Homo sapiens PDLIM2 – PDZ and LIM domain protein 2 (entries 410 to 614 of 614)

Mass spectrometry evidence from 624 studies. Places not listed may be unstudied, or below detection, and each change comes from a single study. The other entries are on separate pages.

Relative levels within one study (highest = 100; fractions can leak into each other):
- PH5CH hepatocytes 100, SNU-387 cells 98, HLE cells 67, SNU-182 cells 54, down to HuH-1 cells 8
- BLM cells 100, A431 cells 72, Jurkat cells 68, LPS141 cells 64, down to NCI-H1975 cells 17
- cancer-associated fibroblasts culture medium 100, colorectal cancer cell lines culture medium 45, lung cancer cell lines culture medium 43, pancreatic cancer cell lines culture medium 31
- SW1990 cells 100, AsPC-1 cells 46, Panc 10.05 cells 37, MIA PaCa-2 cells 7, down to PANC-1 cells 6
- U2OS cells 100, GAMG cells 74, A549 cells 39, Jurkat cells 24, down to HepG2 cells 7
- PH5CM-LTb1 cells 100, PH5CH cells 93, SNU-387 cells 91, PH5CH-LTm cells 79, down to HuH-1 cells 7
- pancreatic stellate cells 100, PANC-1 and stellate cell co-culture 30, PANC-1 cells 5
- pancreatic stellate cells 100, PANC-1 and stellate cell co-culture 23
- KURAMOCHI cells 100, CaOV3 cells 87, SK-OV-3 cells 64, JHOC-5 cells 47, down to IGROV1 cells 22
- fractions of aorta: heparin cation exchange peak 100, whole extract 67, anion exchange late peak 25

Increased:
- human A375 melanoma cells; gemcitabine (20 nM, 24 h) vs untreated: 1.8-fold (n=3)
- BRAF-inhibitor-resistant human A375R melanoma cells selected with PLX4032 vs human A375 melanoma cells; BRAF-inhibitor-resistant A375R vs parental A375, both DMSO-treated: 1.5-fold (n=4)
- human ASC/TERT1 adipose-derived mesenchymal stem cells carrying an empty vector; osteogenic induction for 14 days vs growth medium (day 0), mock control cells: 1.7-fold (n=3)
- human ASC/TERT1 adipose-derived mesenchymal stem cells carrying a control shRNA vector; osteogenic induction for 14 days vs growth medium (day 0), control shRNA cells: 1.9-fold (n=3)
- human BT-549 breast cancer cells vs human MCF-10A breast epithelial cells; BT-549 triple-negative breast cancer cells vs non-tumorigenic MCF-10A cells: 1.8-fold (n=9)
- human Calu-3 cells; SARS-CoV-2 infection (24 h) vs mock: 1.4-fold (n=3)
- differentiated epithelial cells of human colon organoids grown in vitro vs stem cells of human colon organoids grown in vitro; differentiated cells vs stem cells: 1.9-fold (n=3)
- embryoid bodies differentiated from human H9 embryonic stem cells vs human H9 embryonic stem cells; embryoid body differentiation vs undifferentiated stem cells: 1.4-fold (n=3)
- embryoid bodies differentiated from human HS980 embryonic stem cells vs human HS980 embryonic stem cells; embryoid body differentiation vs undifferentiated stem cells: 2.1-fold (n=3)
- human HCC827 lung adenocarcinoma cells; gefitinib-resistant HCC827/GR vs parental HCC827: 1.6-fold (n=3)
- human HEK293 cells; ATP5F1B knockout vs wild type: quantified only in ATP5F1B KO (n=3)
- human HEK293T cells; chronic heat stress 39 °C for 4 days vs 37 °C, Hsp90α knockout: 1.5-fold (n=3)
- proliferative early-passage human IMR90 lung fibroblasts; Inflachromene (5 days) vs untreated: 1.8-fold (n=3)
- induced hepatocytes differentiated from human iPSCs in culture vs human induced pluripotent stem cells; induced hepatocytes vs iPSCs, both control: 3.3-fold (n=5)
- human induced pluripotent stem cells differentiated into keratinocytes in culture; day 17 of differentiation vs day 0: 6.4-fold (n=5)
- human Ff-I01 iPSCs differentiated into hepatocyte-like cells in 2D culture; day 13 of differentiation vs day 0 iPSCs: 7-fold (n=3)
- human Ff-I01 iPSCs differentiated into hepatocyte-like cells in 2D culture; day 17 of differentiation vs day 0 iPSCs: 8.3-fold (n=2)
- human Ff-I01 iPSCs differentiated into hepatocyte-like cells in 2D culture; day 21 of differentiation vs day 0 iPSCs: 9.4-fold (n=3)
- human jejunal enteroids derived from adult stem cells; apical-out suspension culture vs Matrigel culture, both in differentiation medium for 6 days: 3.4-fold (n=4)
- human K029A melanoma cells; chronic BRAF-inhibitor resistant vs parental, both DMSO-treated: 1.4-fold (n=3)
- human K029A melanoma cells; pitavastatin plus GGPP vs pitavastatin alone, in BRAF-inhibitor resistant cells: 1.3-fold (n=3)
- iPSC-derived human kidney organoids, cellular fraction; day 18 vs day 14 of differentiation: quantified only in day 18 (n=3)
- human MDA-MB-231 breast cancer cells; palbociclib (7 days) vs DMSO, in serum-containing medium: 1.5-fold (n=2)
- human MDA-MB-231 breast cancer cells; palbociclib (7 days) vs DMSO, serum-free medium for the last 24 h: 1.5-fold (n=3)
- primary human myotubes differentiated in culture from skeletal muscle myoblasts in serum-free medium; day 10 vs day 1 of differentiation, with IGF1: 2.6-fold (n=4)
- human high-grade serous ovarian cancer cells; MEK inhibitor (72 h) vs DMSO: 1.6-fold (n=3)
- formalin-fixed paraffin-embedded pancreas tissue from people; pancreatic ductal adenocarcinoma vs normal: quantified only in ductal adenocarcinoma (n=9)
- human PaTu-8902 pancreatic cancer cells; 5 uM brequinar (24 h) vs DMSO: 1.7-fold (n=3)
- human PaTu-8988T pancreatic cancer cells; 5 uM brequinar (24 h) vs DMSO: 1.6-fold (n=3)
- human RPE1 cells arrested in G1 with palbociclib; palbociclib 6 days vs 2 days: 1.3-fold (n=3)
- human SEM B-cell acute lymphoblastic leukemia cells carrying an auxin-inducible degron on CTCF; CTCF degradation by IAA (48 h) vs untreated: 1.6-fold (n=3)
- human SK-HEP-1 hepatocellular carcinoma cells; 3D culture vs 2D culture: 2.5-fold (n=4)
- human pluripotent stem cells differentiating into cerebral organoids; 8 days vs 0 min of differentiation: 2.7-fold (n=4)
- human SW1222 colorectal cancer cells; acidic pH 6.4 vs pH 7.4, both in hypoxia: 1.8-fold (n=3)
- post-mortem middle temporal lobe grey matter from human donors; early-onset Alzheimer's disease vs age-matched cognitively unimpaired younger controls: 1.5-fold (n=11)
- formalin-fixed paraffin-embedded testis biopsies from men with azoospermia; Sertoli cell only syndrome vs obstructive azoospermia with normal spermatogenesis: 7.6-fold (n=9)

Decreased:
- adrenal gland tissue from children; adrenocortical tumour vs normal adrenal tissue: 2.7-fold (n=32)
- primary B cells isolated from human peripheral blood and cultured; EBV infection (2 days) vs uninfected: 1.8-fold (n=3)
- primary B cells isolated from human peripheral blood and cultured; EBV infection (4 days) vs uninfected: 3.1-fold (n=3)
- primary B cells isolated from human peripheral blood and cultured; EBV infection (7 days) vs uninfected: 3.9-fold (n=3)
- primary B cells isolated from human peripheral blood and cultured; EBV infection (14 days) vs uninfected: 6-fold (n=3)
- primary B cells isolated from human peripheral blood and cultured; EBV infection (28 days) vs uninfected: 8-fold (n=3)
- human bone marrow-derived mesenchymal stromal cells expanded in culture; adipogenic differentiation (14 days) vs undifferentiated: 5.3-fold (n=5)
- brain microvessels isolated from post-mortem human cortex; development group (neonates and infants) vs children and adults: 3.8-fold (n=10)
- colorectal carcinoma tissue vs colorectal adenoma tissue; colorectal cancer vs adenoma: 2.3-fold (n=30)
- 10-week cortical organoids differentiated from human induced pluripotent stem cells vs human induced pluripotent stem cells (UCLiOO017-A-1 line); cortical organoids (IDMA medium) vs undifferentiated iPSCs: quantified only in iPSC (n=3)
- cultured human cells (FamC set); Torin plus CK2 inhibitor vs Torin alone: 1.3-fold (n=4)
- cultured human cells; FBL knockdown vs scrambled control, 96 h: 1.5-fold (n=3)
- cultured human cells; STM METTL3 inhibitor vs DMSO: 1.4-fold (n=4)
- normal human dermal fibroblasts cultured in vitro; conversion into adipocyte-like cells vs non-converted fibroblasts: 3-fold (n=6)
- human neural stem cells differentiated in culture for 14 days vs human neural stem cells in culture; 14 days of differentiation (PBS) vs undifferentiated: quantified only in undifferentiated (n=3)
- human neocortex-derived neuroepithelial stem cell cultures; 30 days of differentiation vs undifferentiated stem cells: 2.9-fold (n=3)
- human neocortex-derived neuroepithelial stem cell cultures; 90 days of differentiation vs undifferentiated stem cells: 3.6-fold (n=3)
- human neocortex-derived neuroepithelial stem cell cultures; 120 days of differentiation vs undifferentiated stem cells: 2.2-fold (n=2)
- adipocytes differentiated in culture from stromal vascular fraction cells of human subcutaneous adipose tissue; rosiglitazone vs solvent control: 2.3-fold (n=7)
- esophageal biopsies from people; active eosinophilic esophagitis vs controls without active disease: 1.8-fold (n=15)
- esophageal biopsies from humans; Barrett's esophagus vs normal esophagus: 4-fold (n=5)
- human HCT116 cells; indisulam (24 h) vs DMSO: 1.8-fold (n=6)
- human HEK293T cells; MLN4924 vs DMSO in complete medium: 1.5-fold (n=4)
- human HFF-1 foreskin fibroblasts; HCMV infection (48 h) vs mock, in wild-type cells: 2-fold (n=4)
- human HFF-1 foreskin fibroblasts; HCMV infection (72 h) vs mock, in wild-type cells: 2.9-fold (n=4)
- human HFF-1 foreskin fibroblasts; HCMV infection (48 h) vs mock, in ZAP knockout cells: 1.7-fold (n=4)
- human HFF-1 foreskin fibroblasts; HCMV infection (72 h) vs mock, in ZAP knockout cells: 2.2-fold (n=4)
- human HL-60 acute myeloid leukemia cells; venetoclax-azacitidine resistant subline vs parental: 2.1-fold (n=4)
- human HMC3 microglial cells; Torin2 (24 h) vs DMSO: 1.6-fold (n=3)
- human HT-1080 fibrosarcoma cells; RSL3 vs vehicle (DMSO): 1.3-fold (n=3)
- ileal biopsies from patients with Crohn's disease; ulcer edge vs paired non-involved tissue: 1.5-fold (n=8)
- human iPSC-derived cells carrying doxycycline-inducible NGN2, cultured feeder-free; day 7 of neuronal induction vs undifferentiated iPSCs: quantified only in iPSC (n=3)
- human iPSC-derived cells carrying doxycycline-inducible NGN2, cultured feeder-free; day 14 of neuronal induction vs undifferentiated iPSCs: quantified only in iPSC (n=3)
- human induced pluripotent stem cells 201B7 vs human dermal fibroblasts HDF1388 in culture; iPSC 201B7 vs parental dermal fibroblasts: 14-fold (n=3)
- infrarenal abdominal aorta tissue from human adults; aneurysm tissue without thrombus vs control aorta: 14-fold (n=5)
- laser-microdissected inner epidermis (excluding stratum corneum) of human skin biopsies; lesional vs non-lesional skin of psoriasis patients: 1.9-fold (n=8)
- laser-microdissected inner epidermis (excluding stratum corneum) of human skin biopsies; lesional psoriasis skin vs healthy control skin: 2-fold (n=8)
- small extracellular vesicles from the supernatant of human iPSC-derived astrocytes; JC polyomavirus infection (day 28) vs mock infection: 2.4-fold (n=4)
- human induced pluripotent stem cells differentiated into keratinocytes in culture; passage 0 vs day 17 of differentiation: 1.6-fold (n=5)
- human KOLF2.1J iPSCs differentiated into neurons in culture; day 7 of neuronal differentiation vs undifferentiated iPSCs: quantified only in day 0 (n=5)
- human KOLF2.1J iPSCs differentiated into neurons in culture; day 10 of neuronal differentiation vs undifferentiated iPSCs: quantified only in day 0 (n=5)
- human KOLF2.1J iPSCs differentiated into neurons in culture; day 14 of neuronal differentiation vs undifferentiated iPSCs: quantified only in day 0 (n=5)
- human Ff-I01 iPSCs differentiated into hepatocyte-like cells in 2D culture; day 7 of differentiation vs day 0 iPSCs: 1.5-fold (n=3)
- human Ff-I01 iPSCs differentiated into hepatocyte-like cells in 2D culture; day 9 of differentiation vs day 0 iPSCs: 1.8-fold (n=3)
- human JMSU1 bladder cancer cells; erdafitinib-resistant vs parental: 1.6-fold (n=3)
- iPSC-derived kidney organoids at day 20 of differentiation; hypoxia (1% O2, 48 h) vs normoxia at day 20: 2.2-fold (n=4)
- kidney organoids differentiated from human induced pluripotent stem cells; day 34 vs day 22 of differentiation: 15-fold (n=3)
- immortalized human KM155C25 skeletal muscle satellite cells; differentiation day 3 (72 h) vs proliferating myoblasts (day -1): 1.4-fold (n=3)
- immortalized human KM155C25 skeletal muscle satellite cells; differentiation day 4 (96 h) vs proliferating myoblasts (day -1): 1.4-fold (n=3)
- liver tissue from patients with hepatocellular carcinoma; hepatocellular carcinoma tumor vs adjacent non-tumor tissue: 4.1-fold (n=124)
- liver tissue of hepatocellular carcinoma patients; hepatocellular carcinoma tumor vs matched adjacent non-tumor tissue: 3-fold (n=8)
- formalin-fixed paraffin-embedded liver tissue from patients with hepatocellular carcinoma; lymphocyte-rich hepatocellular carcinoma vs adjacent normal tissue: 1.7-fold (n=13)
- immune cell-depleted cell pellets (tumor, hepatocyte and stromal cells) from liver tissue of patients with hepatocellular carcinoma; hepatocellular carcinoma tumor vs adjacent non-tumorous liver: 2-fold (n=29)
- human LNCaP prostate cancer cells vs human RWPE-1 benign prostate epithelial cells; LNCaP prostate cancer cells vs benign RWPE-1 cells, both in MEM: 2.6-fold (n=3)
- human LNCaP cells; compound T (48 h) vs DMSO: 2-fold (n=3)
- lung tissue biopsies from adult patients; idiopathic pulmonary fibrosis vs control: 2-fold (n=11)
- lung tissue of non-small cell lung cancer patients; lung tumor vs normal tumor-adjacent tissue: 2.8-fold (n=25)
- early-stage non-small cell lung cancer tumours; large cell neuroendocrine carcinoma vs adenocarcinoma: 1.4-fold (n=10)
- human MCF7 breast cancer cells; tamoxifen-resistant (TAMR) cells with 4-hydroxytamoxifen vs parental cells in normal medium: 3.7-fold (n=3)
- human MEG-01 megakaryoblastic cells; wild-type FLI1 overexpression vs empty vector: 1.6-fold (n=4)
- human MOLM-14 acute myeloid leukemia cells; 100 nM crenolanib vs DMSO control: 1.4-fold (n=3)
- human MOLM-14 acute myeloid leukemia cells; crenolanib plus HPI-1 combination vs DMSO control: 1.4-fold (n=3)
- human oocytes; in vivo matured MII vs germinal vesicle stage: 6.9-fold (n=12)
- human PC3 prostate cancer cells vs human RWPE-1 benign prostate epithelial cells; PC3 prostate cancer cells vs benign RWPE-1 cells, both in MEM: 1.8-fold (n=3)
- full-thickness skin biopsies from leg wounds of healthy older adults; 7 days after wounding vs 1 day after wounding: 1.8-fold (n=14)
- human SW620 colorectal adenocarcinoma cells vs human SW480 colorectal adenocarcinoma cells; SW620 vs SW480 cells: 1.3-fold (n=3)
- PMA-differentiated human THP-1 macrophages; MVA infection (12 h) vs mock-infected (12 h): 1.5-fold (n=2)
- PMA-differentiated human THP-1 macrophages; MVA infection with cytosine arabinoside (12 h) vs mock-infected (12 h): 1.6-fold (n=2)
- human naive pluripotent stem cells differentiated in 2D culture toward trophectoderm; 2% DMSO vs N2B27 medium without DMSO: 2.1-fold
- human U251 glioblastoma cells under continuous temozolomide treatment; temozolomide for 6 days vs untreated: 1.8-fold (n=5)
- chromatin fraction of human U2OS cells; H2O2 (60 min) vs untreated: 2-fold (n=4)

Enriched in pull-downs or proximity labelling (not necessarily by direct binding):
- immunoprecipitates from oocyte-like cells differentiated from human H9 embryonic stem cells with BMP4 and BOLL overexpression; anti-BOLL pull-down vs IgG control pull-down: 3-fold (n=2)
- anti-FLAG pull-downs from human SW480 colon cancer cells; Flag-Tet2CD pull-down vs empty vector pull-down: quantified only in SW480 Tet2CD (n=3, technical repeats)

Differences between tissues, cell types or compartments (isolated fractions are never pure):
- guanidine-HCl extracts of thoracic aortic aneurysm tissue from patients; anion exchange late peak vs protein extract: 2.5-fold lower (n=4)
- Homo sapiens; blood outgrowth endothelial cells vs umbilical vein endothelial cells, both untreated: 2.3-fold higher (n=3)
- Homo sapiens culture medium; CAF secretome vs colorectal cancer cell secretome: 2.4-fold higher (n=9)
- Homo sapiens; cancer-associated fibroblasts vs cancer cell lines: 10-fold higher (n=3)
- Homo sapiens CD4+ T cells; nucleus vs cytosol, resting cells: 3.1-fold lower (n=3)
- Homo sapiens CD4+ T cells; membrane/organelle fraction vs cytosol, resting cells: 1.8-fold lower (n=3)
- cortical brain tissue of healthy adult humans; isolated cerebral vessels vs bulk cortical tissue: 4.4-fold higher (n=4)
- laser-capture microdissected formalin-fixed lung tissue from humans; epithelium overlying fibroblastic foci vs IPF alveoli: 2.3-fold lower (n=11)
- laser-capture microdissected formalin-fixed lung tissue from humans; fibroblastic foci vs IPF alveoli: 3.7-fold lower (n=12)
- Homo sapiens; fibroblasts vs iPSCs: 6.1-fold higher (n=3)
- Homo sapiens; foreskin fibroblasts vs H9 embryonic stem cells: 3.9-fold higher (n=3)
- Homo sapiens; foreskin fibroblasts vs HS980 embryonic stem cells: 2.2-fold higher (n=3)
- Homo sapiens; HepG2 cells vs PH5CH hepatocytes: 1.9-fold lower (n=3)
- Homo sapiens; HT-29 cells vs iPSCs: 4.3-fold lower (n=3)
- Homo sapiens; KURAMOCHI vs OVSAHO cells: 2.5-fold higher (n=6)
- Homo sapiens; KURAMOCHI vs NIHOVCAR3 cells: 2.2-fold higher (n=6)
- Homo sapiens; liver sinusoidal endothelial cells vs hepatocytes: 14-fold lower (n=3)
- Homo sapiens; monocytes vs CD8+ T cells: 1.6-fold lower (n=4)
- Homo sapiens; islets vs exocrine tissue, non-pregnant: 2.1-fold higher (n=6)
- Homo sapiens; stroma vs tumor epithelium: 3.6-fold higher (n=15)

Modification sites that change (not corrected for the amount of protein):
- K282 acetylation (Q96JY6): human JJN3 multiple myeloma cells; KANSL2 knockout vs wild type: 2.1-fold lower (n=4)
- S123 phosphorylation (Q96JY6): human Jurkat T cells; activation for 6 h vs unstimulated: 1.7-fold lower (n=3)
- S123 phosphorylation (Q96JY6): human Jurkat T cells; activation for 18 h vs unstimulated: 3-fold lower (n=3)
- S123 phosphorylation (Q96JY6): human OVCAR5 ovarian cancer cells; cisplatin for 24 h vs untreated, V5-CT45 cells: 2-fold higher (n=4)
- S124 phosphorylation (Q96JY6): human cardiac myocytes (HCM) in culture; 10% serum (10 min) vs untreated: 1.9-fold higher (n=4)
- S124 phosphorylation (Q96JY6): human HCT116 cells; Salmonella infection (2 h) vs uninfected: 1.7-fold higher (n=3)
- S124 phosphorylation (Q96JY6): human ML-1 cells; 10% serum (10 min) vs untreated: 2.1-fold higher (n=4)
- S124 phosphorylation (Q96JY6): differentiated human SGBS adipocytes at day 12; 2 µM rosiglitazone vs solvent control: 2.3-fold lower (n=4)
- S124 phosphorylation (Q96JY6): human SW837 colorectal cancer cells; MRTX1257 (24 h) vs DMSO: 1.4-fold higher (n=4)
- S129 phosphorylation (Q96JY6): human NCI-H358 lung cancer cells; MRTX1257 (72 h) vs DMSO: 1.8-fold higher (n=4)
- S129 phosphorylation (Q96JY6): human MCF7 breast cancer cells; long-term estrogen-deprived (LTED) vs parental, both serum-starved and unstimulated: 4.1-fold lower (n=3)
- S129 phosphorylation (Q96JY6): differentiated human SGBS adipocytes at day 12; 2 µM rosiglitazone vs solvent control: 2.3-fold lower (n=4)
- S129 phosphorylation (Q96JY6): differentiated human SGBS adipocytes at day 12 vs human SGBS preadipocytes; differentiated adipocytes (solvent) vs preadipocytes: 8.4-fold lower (n=4)
- S129 phosphorylation (Q96JY6): human SW-480 colorectal adenocarcinoma cells; LB-100 (4 µM, 12 h) vs untreated: 2.6-fold lower (n=4)
- S129 phosphorylation (Q96JY6): CMAS knockout THP-1 macrophages stimulated with LPS; lipid-tethered Siglec-9 glycopolypeptide vs vehicle, both with LPS for 5 min: 1.4-fold lower (n=3)
- S134 phosphorylation (Q96JY6): human cardiac myocytes (HCM) in culture; 10% serum (10 min) vs untreated: 2.4-fold lower (n=4)
- S134 phosphorylation (Q96JY6): human primary CD8+ T cells; prostaglandin E2 vs untreated: 2.4-fold lower (n=5)
- S134 phosphorylation (Q96JY6): human DLD-1 cells; 10% serum (10 min) vs untreated: 1.8-fold lower (n=4)
- S134 phosphorylation (Q96JY6): human NCI-H358 lung cancer cells; MRTX1257 (24 h) vs DMSO: 1.4-fold higher (n=4)
- S134 phosphorylation (Q96JY6): human NCI-H358 lung cancer cells; MRTX1257 (72 h) vs DMSO: 1.9-fold higher (n=4)
- S134 phosphorylation (Q96JY6): human HaCaT cells; 10% serum (10 min) vs untreated: 2.3-fold lower (n=4)
- S134 phosphorylation (Q96JY6): human ML-1 cells; 10% serum (10 min) vs untreated: 1.7-fold lower (n=4)
- S134 phosphorylation (Q96JY6): differentiated human SGBS adipocytes at day 12; 2 µM rosiglitazone vs solvent control: 3-fold lower (n=4)
- S134 phosphorylation (Q96JY6): human skin-derived mast cells cultured from skin; SCF (30 min) vs untreated: 3.2-fold lower (n=3)
- S134 phosphorylation (Q96JY6): human skin-derived mast cells cultured from foreskin tissue; SCF (30 min) vs untreated: 3.2-fold lower (n=3)
- S134 phosphorylation (Q96JY6): human SW837 colorectal cancer cells; MRTX1257 (24 h) vs DMSO: 1.4-fold higher (n=4)
- S134 phosphorylation (Q96JY6): human SW837 colorectal cancer cells; MRTX1257 (72 h) vs DMSO: 1.4-fold higher (n=4)
- S134 phosphorylation (Q96JY6): CMAS knockout THP-1 macrophages stimulated with LPS; lipid-tethered Siglec-9 glycopolypeptide vs vehicle, both with LPS for 5 min: 1.4-fold lower (n=3)
- S137 phosphorylation (Q96JY6): human BL-2 Burkitt lymphoma cells; 30 min anti-IgM stimulation vs unstimulated, both with DMSO solvent: 1.6-fold higher (n=2)
- S137 phosphorylation (Q96JY6): human cardiac myocytes (HCM) in culture; 10% serum (10 min) vs untreated: 2.9-fold higher (n=4)
- S137 phosphorylation (Q96JY6): human DLD-1 cells; 10% serum (10 min) vs untreated: 7.3-fold higher (n=4)
- S137 phosphorylation (Q96JY6): differentiated human SGBS adipocytes at day 12; 2 µM rosiglitazone vs solvent control: 2.8-fold lower (n=4)
- S137 phosphorylation (Q96JY6): human skin-derived mast cells cultured from skin; SCF (30 min) vs untreated: quantified only in SCF 30 min (n=3)
- S137 phosphorylation (Q96JY6): human skin-derived mast cells cultured from foreskin tissue; SCF (30 min) vs untreated: quantified only in SCF 30 min (n=3)
- S142 and/or S143 phosphorylation (Q96JY6): differentiated human SGBS adipocytes at day 12; 2 µM rosiglitazone vs solvent control: quantified only in solvent (n=4)
- S154 phosphorylation (Q96JY6): human ML-1 cells; 10% serum (10 min) vs untreated: 1.7-fold lower (n=4)
- S154 phosphorylation (Q96JY6): differentiated human SGBS adipocytes at day 12; 2 µM rosiglitazone vs solvent control: quantified only in solvent (n=4)
- S154 phosphorylation (Q96JY6): differentiated human SGBS adipocytes at day 12 vs human SGBS preadipocytes; differentiated adipocytes (solvent) vs preadipocytes: 2.1-fold higher (n=4)
- S161 phosphorylation (Q96JY6): human DLD-1 cells; 10% serum (10 min) vs untreated: 1.6-fold higher (n=4)
- S161 phosphorylation (Q96JY6): differentiated human SGBS adipocytes at day 12; 2 µM rosiglitazone vs solvent control: 2.6-fold higher (n=4)
- S161 phosphorylation (Q96JY6): differentiated human SGBS adipocytes at day 12 vs human SGBS preadipocytes; differentiated adipocytes (solvent) vs preadipocytes: 9.3-fold lower (n=4)
- S178 phosphorylation (Q96JY6): human BL-2 Burkitt lymphoma cells; 30 min anti-IgM stimulation vs unstimulated, both with DMSO solvent: 2.2-fold higher (n=2)
- S178 phosphorylation (Q96JY6): human NCI-H358 lung cancer cells; MRTX1257 (72 h) vs DMSO: 2.4-fold higher (n=4)
- S197 phosphorylation (Q96JY6): human BL-2 Burkitt lymphoma cells; 30 min anti-IgM stimulation vs unstimulated, both with DMSO solvent: 1.4-fold higher (n=2)
- S197 phosphorylation (Q96JY6): human BT-474 cells; 10% serum (10 min) vs untreated: 1.7-fold higher (n=4)
- S197 phosphorylation (Q96JY6): human DLD-1 cells; 10% serum (10 min) vs untreated: 1.6-fold higher (n=4)
- S197 phosphorylation (Q96JY6): human NCI-H358 lung cancer cells; MRTX1257 (24 h) vs DMSO: 1.5-fold lower (n=4)
- S197 phosphorylation (Q96JY6): human NCI-H358 lung cancer cells; MRTX1257 (72 h) vs DMSO: 1.4-fold higher (n=4)
- S197 phosphorylation (Q96JY6): human HaCaT cells; 10% serum (10 min) vs untreated: 2.6-fold higher (n=4)
- S197 phosphorylation (Q96JY6): human HCT116 cells; Salmonella infection (30 min) vs uninfected: 1.6-fold lower (n=3)
- S197 phosphorylation (Q96JY6): human Jurkat T cells; activation for 6 h vs unstimulated: 1.6-fold higher (n=3)
- S197 phosphorylation (Q96JY6): human Jurkat T cells; activation for 18 h vs unstimulated: 1.5-fold higher (n=3)
- S197 phosphorylation (Q96JY6): human OVCAR-8 ovarian cancer cells; brigatinib (2.5 µM, 24 h) vs untreated: 1.5-fold lower (n=3)
- S197 phosphorylation (Q96JY6): differentiated human SGBS adipocytes at day 12; 2 µM rosiglitazone vs solvent control: 2.7-fold lower (n=4)
- S197 phosphorylation (Q96JY6): human SW837 colorectal cancer cells; MRTX1257 (72 h) vs DMSO: 1.4-fold higher (n=4)
- S206 phosphorylation (Q96JY6): human HaCaT cells; 10% serum (10 min) vs untreated: 220-fold higher (n=4)
- S206 phosphorylation (Q96JY6): human SU-DHL-4 cells; additional 10% serum (10 min) vs untreated: 67-fold lower (n=4)
- S263 phosphorylation (Q96JY6): human RPE1 epithelial cells; DYRK1B-SFB overexpression (doxycycline, 36 h) vs DYRK1B control line: 1.6-fold higher (n=2)
- S266 phosphorylation (Q96JY6): human OVCAR5 ovarian cancer cells; cisplatin for 24 h vs untreated, V5 control cells: 2.8-fold lower (n=4)
- S266 phosphorylation (Q96JY6): human OVCAR5 ovarian cancer cells; cisplatin for 24 h vs untreated, V5-CT45 cells: 4.5-fold lower (n=4)
- S266 phosphorylation (Q96JY6): human retinal pigment epithelial cells; okadaic acid vs untreated: 4.9-fold higher (n=3)
- S266 phosphorylation (Q96JY6): human RPE-1 retinal pigment epithelial cells; DYRK1A(WT)-SFB overexpression vs parental: 1.3-fold higher (n=4)
- S266 and/or S269 phosphorylation (Q96JY6): differentiated human SGBS adipocytes at day 12; 2 µM rosiglitazone vs solvent control: 1.6-fold lower (n=4)
- T279 phosphorylation (Q96JY6): human HaCaT cells; 10% serum (10 min) vs untreated: 5.3-fold higher (n=4)
- T279 phosphorylation (Q96JY6): differentiated human SGBS adipocytes at day 12 vs human SGBS preadipocytes; differentiated adipocytes (solvent) vs preadipocytes: quantified only in preadipocytes (n=4)
- T91 phosphorylation (Q96JY6): human cardiac myocytes (HCM) in culture; 10% serum (10 min) vs untreated: 23-fold higher (n=4)